**VDAC2, Mitochondrial outer membrane protein porin 2, Arabidopsis thaliana [Q9FJX3]**

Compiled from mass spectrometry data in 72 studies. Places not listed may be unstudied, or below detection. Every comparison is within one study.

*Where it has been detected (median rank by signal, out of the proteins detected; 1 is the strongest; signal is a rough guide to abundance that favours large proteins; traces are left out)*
  cultured cells  no. 280 of 3500 (3 studies, 270 to 380)
  root  no. 430 of 4800 (7 studies, 160 to 1900)
  seedling  no. 410 of 3800 (20 studies, middle half 230 to 560)
  cell suspension culture  no. 480 of 4800 (1 study)
  seed  no. 480 of 4600 (2 studies, 460 to 500)
  leaf  no. 480 of 2600 (14 studies, middle half 400 to 650)
  embryo  no. 470 of 1900 (1 study)
  seedling (Arabidopsis thaliana with Actinacidiphila cocklensis)  no. 530 of 2400 (1 study)
  seedling (Arabidopsis thaliana with Actinacidiphila bryophytorum)  no. 540 of 2400 (1 study)
  shoot  no. 750 of 4400 (5 studies, 430 to 1100)
  dry seed  no. 650 of 2800 (1 study)
  leaf trichomes  no. 390 of 940 (1 study)
  whole plant  no. 890 of 4600 (5 studies, 830 to 2000)
  rosette  no. 680 of 2700 (4 studies, 450 to 880)
  leaf epidermis (Arabidopsis thaliana with Fusarium graminearum)  no. 860 of 3600 (1 study)
  leaf epidermis  no. 1300 of 3700 (1 study)
  mature pollen  no. 1300 of 3700 (1 study)

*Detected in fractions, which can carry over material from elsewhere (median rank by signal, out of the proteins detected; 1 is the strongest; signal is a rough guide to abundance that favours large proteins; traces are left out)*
  root, plasma membrane  no. 25 of 4800 (1 study)
  pollen, mitochondria  no. 38 of 880 (1 study)
  seed, polysomes  no. 170 of 5300 (1 study)
  chloroplasts  no. 210 of 3700 (1 study)
  leaf, membranes  no. 270 of 2600 (1 study)
  inflorescence, nuclei-enriched extract  no. 330 of 3200 (1 study)
  leaf, thylakoid membranes  no. 270 of 1100 (3 studies, 190 to 310)
  shoot, thylakoids  no. 510 of 2600 (1 study)
  seed, monosomes  no. 870 of 6300 (1 study)
  leaf, cell wall  no. 680 of 2300 (1 study)

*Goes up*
  seeds of Arabidopsis thaliana accession Col-0 | imbibed (48 h) vs after-ripened seeds, monosomal fraction | 3.2-fold (n=3)
  seeds of Arabidopsis thaliana accession Cvi-0 | imbibed (48 h) vs after-ripened seeds, monosomal fraction | 2.6-fold (n=3)
  Arabidopsis thaliana cell suspension cultures | light-grown vs dark-grown | 2-fold (n=4)

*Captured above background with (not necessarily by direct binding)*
  anti-GFP pull-downs from three-week-old Arabidopsis thaliana plants | SWP73B-YFP pull-down vs YFP-only control | 3.3-fold (n=6)
  streptavidin pull-downs of biotinylated proteins from Arabidopsis thaliana seedlings | Turbo-FMT pull-down vs Turbo-YFP pull-down | 2.3-fold (n=3)